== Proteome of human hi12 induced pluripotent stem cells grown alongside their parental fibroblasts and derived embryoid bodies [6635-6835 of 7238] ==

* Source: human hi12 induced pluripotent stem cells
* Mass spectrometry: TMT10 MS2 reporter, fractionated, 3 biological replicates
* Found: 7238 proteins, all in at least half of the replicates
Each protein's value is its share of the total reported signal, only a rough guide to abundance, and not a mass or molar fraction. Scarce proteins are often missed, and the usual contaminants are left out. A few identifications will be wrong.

Gamma-tubulin complex component 6 (TUBGCP6): 7.9 ppm; Hippocalcin-like protein 1 (HPCAL1/HPCA): 7.8 ppm; Intermembrane lipid transfer protein VPS13D (VPS13D): 7.8 ppm; Mediator of RNA polymerase II transcription subunit 26 (MED26): 7.8 ppm; Rho GTPase-activating protein 39 (ARHGAP39): 7.8 ppm; Nucleoside diphosphate kinase, mitochondrial (NME4): 7.8 ppm; Plasma membrane calcium-transporting ATPase 3 (ATP2B3): 7.8 ppm; RNA-binding protein 24 (RBM24/RBM38): 7.8 ppm; Small ribosomal subunit protein mS33 (MRPS33): 7.8 ppm; Adenylate cyclase type 9 (ADCY9): 7.8 ppm; Plasma membrane ascorbate-dependent reductase CYBRD1 (CYBRD1): 7.8 ppm.
Neuron navigator 3 (NAV3): 7.8 ppm; Vesicle transport protein SFT2C (SFT2D3): 7.8 ppm; SPRY domain-containing protein 7 (SPRYD7): 7.8 ppm; Transmembrane protein 50A (TMEM50A): 7.8 ppm; Cullin-9 (CUL9): 7.7 ppm; Glioma pathogenesis-related protein 1 (GLIPR1): 7.7 ppm; Mitochondrial fission regulator 1 (MTFR1): 7.7 ppm; Inhibitor of growth protein 4 (ING4): 7.7 ppm; Syntaxin-16 (STX16): 7.7 ppm; Nck-associated protein 5-like (NCKAP5L): 7.7 ppm; Histone-lysine N-methyltransferase SETD1B (SETD1B): 7.7 ppm.
Urokinase plasminogen activator surface receptor (PLAUR): 7.7 ppm; Centromere protein C (CENPC): 7.7 ppm; Tyrosine-protein kinase receptor TYRO3 (TYRO3): 7.7 ppm; GON-4-like protein (GON4L): 7.7 ppm; CDK5 and ABL1 enzyme substrate 1 (CABLES1): 7.6 ppm; Interferon-induced 35 kDa protein (IFI35): 7.6 ppm; Selenoprotein M (SELENOM): 7.6 ppm; Methenyltetrahydrofolate synthase domain-containing protein (MTHFSD): 7.6 ppm; LIM domain kinase 2 (LIMK2): 7.5 ppm; Histone acetyltransferase KAT2A (KAT2A): 7.5 ppm; LysM and putative peptidoglycan-binding domain-containing protein 2 (LYSMD2): 7.5 ppm.
Protein farnesyltransferase subunit beta (FNTB): 7.5 ppm; Gamma-interferon-inducible lysosomal thiol reductase (IFI30): 7.5 ppm; DENN domain-containing protein 2B (DENND2B): 7.5 ppm; Probable phospholipid-transporting ATPase IIA (ATP9A): 7.4 ppm; Protein GPR108 (GPR108): 7.4 ppm; Exocyst complex component 6 (EXOC6): 7.4 ppm; Protein FAM177A1 (FAM177A1): 7.4 ppm; Protein fem-1 homolog B (FEM1B): 7.4 ppm; Alpha-1-syntrophin (SNTA1): 7.4 ppm; RNA-binding region-containing protein 3 (RNPC3): 7.4 ppm; Hormone-sensitive lipase (LIPE): 7.4 ppm.
Protein spinster homolog 1 (SPNS1): 7.4 ppm; COX assembly mitochondrial protein 2 homolog (CMC2): 7.4 ppm; Origin recognition complex subunit 1 (ORC1): 7.4 ppm; Zinc finger protein 629 (ZNF629): 7.3 ppm; Coiled-coil domain-containing protein 82 (CCDC82): 7.3 ppm; PWWP domain-containing DNA repair factor 3A (PWWP3A): 7.3 ppm; DIS3-like exonuclease 1 (DIS3L): 7.3 ppm; Cryptochrome-1 (CRY1): 7.3 ppm; Serine/threonine-protein kinase SIK2 (SIK2): 7.3 ppm; Ribonuclease P protein subunit p40 (RPP40): 7.3 ppm; Transport and Golgi organization protein 2 homolog (TANGO2): 7.3 ppm.
Palmitoyl thioesterase CPT1C (CPT1C): 7.3 ppm; SOSS complex subunit C (INIP): 7.2 ppm; Probable splicing factor YJU2B (YJU2B): 7.2 ppm; Protein FosB (FOSB): 7.2 ppm; Ankyrin repeat and SOCS box protein 1 (ASB1): 7.2 ppm; Protein Wnt-2b (WNT2B): 7.2 ppm; Nuclear transcription factor Y subunit beta (NFYB): 7.2 ppm; Proline and serine-rich protein 2 (PROSER2): 7.2 ppm; Sphingomyelin phosphodiesterase (SMPD1): 7.1 ppm; Transmembrane protein 263 (TMEM263): 7.1 ppm; Inositol-trisphosphate 3-kinase C (ITPKC): 7.1 ppm.
Kelch-like protein 42 (KLHL42): 7.1 ppm; Cyclin-D1-binding protein 1 (CCNDBP1): 7.1 ppm; Small ribosomal subunit protein uS11m (MRPS11): 7.1 ppm; H(+)/Cl(-) exchange transporter 3 (CLCN3): 7.1 ppm; Serine/threonine-protein kinase 32C (STK32C): 7.1 ppm; Serine/threonine-protein kinase 11-interacting protein (STK11IP): 7.1 ppm; Nebulette (NEBL): 7.1 ppm; Zinc finger E-box-binding homeobox 1 (ZEB1): 7.1 ppm; DDB1- and CUL4-associated factor 16 (DCAF16): 7.1 ppm; Small nuclear ribonucleoprotein E (SNRPE): 7 ppm; Kelch-like protein 21 (KLHL21): 7 ppm.
Transmembrane protein 59 (TMEM59): 7 ppm; Spermatogenesis-associated protein 33 (SPATA33): 7 ppm; G protein-regulated inducer of neurite outgrowth 1 (GPRIN1): 7 ppm; Glucose-induced degradation protein 4 homolog (GID4): 7 ppm; Bridge-like lipid transfer protein family member 1 (BLTP1): 7 ppm; Ankyrin repeat domain-containing protein 16 (ANKRD16): 7 ppm; Formin like 1 (FMNL1): 7 ppm; Endoplasmic reticulum-Golgi intermediate compartment protein 2 (ERGIC2): 7 ppm; snRNA-activating protein complex subunit 5 (SNAPC5): 7 ppm; Large ribosomal subunit protein uL23m (MRPL23): 6.9 ppm; Neuroligin-3 (NLGN3): 6.9 ppm.
Serine/arginine-rich splicing factor 8 (SRSF8): 6.9 ppm; Molybdenum cofactor sulfurase (MOCOS): 6.9 ppm; Serine protease HTRA2, mitochondrial (HTRA2): 6.9 ppm; E3 ubiquitin-protein ligase RING1 (RING1): 6.9 ppm; Protein Aster-B (GRAMD1B): 6.9 ppm; Plasma alpha-L-fucosidase (FUCA2): 6.9 ppm; Charged multivesicular body protein 4c (CHMP4C): 6.8 ppm; Vacuolar protein sorting-associated protein 37B (VPS37B): 6.8 ppm; Collagen alpha-5(IV) chain (COL4A5): 6.8 ppm; Ankyrin repeat domain-containing protein 54 (ANKRD54): 6.8 ppm; AP-5 complex subunit zeta-1 (AP5Z1): 6.7 ppm.
Integral membrane protein 2B (ITM2B): 6.7 ppm; Syntaxin-10 (STX10): 6.7 ppm; Probable RNA-binding protein 23 (RBM23): 6.7 ppm; Estradiol 17-beta-dehydrogenase 11 (HSD17B11): 6.7 ppm; Zinc finger protein 865 (ZNF865): 6.7 ppm; Ragulator complex protein LAMTOR5 (LAMTOR5): 6.7 ppm; Myotubularin-related protein 13 (SBF2): 6.7 ppm; Homeobox protein Meis2 (MEIS2): 6.7 ppm; Beta-arrestin-1 (ARRB1): 6.7 ppm; Sestrin-2 (SESN2): 6.7 ppm; Ribosome assembly protein METTL17, mitochondrial (METTL17): 6.7 ppm.
Macrophage-stimulating protein receptor (MST1R): 6.7 ppm; Glucosamine-6-phosphate deaminase 2 (GNPDA2): 6.6 ppm; Partitioning defective 6 homolog gamma (PARD6G): 6.6 ppm; Transcription factor Dp-1 (TFDP1): 6.6 ppm; Actin-binding protein WASF3 (WASF3): 6.6 ppm; Neuronal growth regulator 1 (NEGR1): 6.6 ppm; Serine protease 23 (PRSS23): 6.6 ppm; Ras association domain-containing protein 1 (RASSF1): 6.6 ppm; Haloacid dehalogenase-like hydrolase domain-containing 5 (HDHD5): 6.6 ppm; Dynamin-1 (DNM1): 6.6 ppm; Selenoprotein N (SELENON): 6.6 ppm.
Zinc finger protein 445 (ZNF445): 6.6 ppm; Actin-related protein 3B (ACTR3B): 6.5 ppm; Caytaxin (ATCAY): 6.5 ppm; F-box/WD repeat-containing protein 8 (FBXW8): 6.5 ppm; Succinate dehydrogenase assembly factor 3, mitochondrial (SDHAF3): 6.5 ppm; Endonuclease G, mitochondrial (ENDOG): 6.5 ppm; Ubiquitin carboxyl-terminal hydrolase 42 (USP42): 6.5 ppm; Actin filament-associated protein 1-like 2 (AFAP1L2): 6.5 ppm; R3H domain-containing protein 2 (R3HDM2): 6.5 ppm; Zinc transporter ZIP11 (SLC39A11): 6.5 ppm; Thrombospondin-3 (THBS3): 6.5 ppm.
Calcium/calmodulin-dependent protein kinase kinase 2 (CAMKK2): 6.4 ppm; NAD kinase (NADK): 6.4 ppm; RING finger protein 37 (UBOX5): 6.4 ppm; Protein Mis18-beta (OIP5): 6.4 ppm; Cyclic AMP-responsive element-binding protein 3-like protein 1 (CREB3L1): 6.3 ppm; COMM domain-containing protein 7 (COMMD7): 6.3 ppm; BTB/POZ domain-containing protein KCTD18 (KCTD18): 6.3 ppm; Fizzy-related protein homolog (FZR1): 6.3 ppm; ADP-ribosylation factor-like protein 4C (ARL4C): 6.3 ppm; Uracil phosphoribosyltransferase homolog (UPRT): 6.3 ppm; Transient receptor potential cation channel subfamily M member 4 (TRPM4): 6.3 ppm.
Probable carboxypeptidase X1 (CPXM1): 6.3 ppm; Sodium/hydrogen exchanger 6 (SLC9A6): 6.3 ppm; [Pyruvate dehydrogenase (acetyl-transferring)] kinase isozyme 2, mitochondrial (PDK2): 6.3 ppm; Carbonic anhydrase 14 (CA14): 6.2 ppm; Malonyl-CoA-acyl carrier protein transacylase, mitochondrial (MCAT): 6.2 ppm; DNA-binding protein RFX7 (RFX7): 6.2 ppm; Cyclin-dependent kinase 8 (CDK8/CDK19): 6.2 ppm; V-type immunoglobulin domain-containing suppressor of T-cell activation (VSIR): 6.2 ppm; Transmembrane protein 120A (TMEM120A): 6.2 ppm; Cystatin-SN (CST1): 6.2 ppm; Carboxy-terminal domain RNA polymerase II polypeptide A small phosphatase 2 (CTDSP2): 6.2 ppm.
Refilin-B (RFLNB): 6.2 ppm; Autotaxin (ENPP2): 6.2 ppm; Sideroflexin-4 (SFXN4): 6.2 ppm; Tetratricopeptide repeat protein 9A (TTC9): 6.1 ppm; UBAP1-MVB12-associated (UMA)-domain containing protein 1 (UMAD1): 6.1 ppm; 2-(3-amino-3-carboxypropyl)histidine synthase subunit 1 (DPH1): 6.1 ppm; Mediator of RNA polymerase II transcription subunit 10 (MED10): 6.1 ppm; Coronin-2B (CORO2B): 6.1 ppm; Trafficking kinesin-binding protein 1 (TRAK1): 6.1 ppm; Actin, cytoplasmic 2 (ACTG1): 6.1 ppm; Integrin alpha-11 (ITGA11): 6 ppm.
Ena/VASP-like protein (EVL): 6 ppm; Protein OSCP1 (OSCP1): 6 ppm; Serine/threonine-protein kinase pim-2 (PIM2): 6 ppm; Alpha-ketoglutarate-dependent dioxygenase alkB homolog 7, mitochondrial (ALKBH7): 6 ppm; 5'-nucleotidase domain-containing protein 3 (NT5DC3): 6 ppm; Procollagen galactosyltransferase 2 (COLGALT2): 6 ppm; Alpha-tubulin N-acetyltransferase 1 (ATAT1): 6 ppm; Putative hydroxypyruvate isomerase (HYI): 6 ppm; Rab11 family-interacting protein 2 (RAB11FIP2): 6 ppm; Large ribosomal subunit protein mL42 (MRPL42): 6 ppm; Tetraspanin-31 (TSPAN31): 5.9 ppm.
FAST kinase domain-containing protein 3, mitochondrial (FASTKD3): 5.9 ppm; ATP synthase F(0) complex subunit j, mitochondrial (ATP5MJ): 5.9 ppm; Alpha-protein kinase 3 (ALPK3): 5.9 ppm; Upstream-binding protein 1 (UBP1): 5.9 ppm; Protein DOP1A (DOP1A): 5.9 ppm; RUN domain-containing protein 1 (RUNDC1): 5.9 ppm; Nicotinamide/nicotinic acid mononucleotide adenylyltransferase 1 (NMNAT1): 5.9 ppm; Diacylglycerol kinase eta (DGKH): 5.8 ppm; tRNA wybutosine-synthesizing protein 4 (LCMT2): 5.8 ppm; tRNA-dihydrouridine(16/17) synthase [NAD(P)(+)]-like (DUS1L): 5.8 ppm; Bromo adjacent homology domain-containing 1 protein (BAHD1): 5.7 ppm.
Phospholipid transfer protein (PLTP): 5.7 ppm; Vang-like protein 1 (VANGL1): 5.7 ppm; Short-chain dehydrogenase/reductase 3 (DHRS3): 5.7 ppm; Serum paraoxonase/arylesterase 2 (PON2): 5.7 ppm; RNA-binding protein 41 (RBM41): 5.7 ppm; Pleckstrin homology-like domain family A member 2 (PHLDA2): 5.7 ppm; Kelch-like protein 11 (KLHL11): 5.7 ppm; Protocadherin beta-8 (PCDHB8/PCDHB16/PCDHB7/…): 5.6 ppm; Transmembrane protein 179B (TMEM179B): 5.6 ppm; Ubiquitin carboxyl-terminal hydrolase 9Y (USP9Y): 5.6 ppm; AP-1 complex subunit sigma-1A (AP1S1): 5.6 ppm.
Cysteine-rich DPF motif domain-containing protein 1 (CDPF1): 5.6 ppm; Double-stranded RNA-specific editase 1 (ADARB1): 5.6 ppm; Zinc transporter 7 (SLC30A7): 5.5 ppm.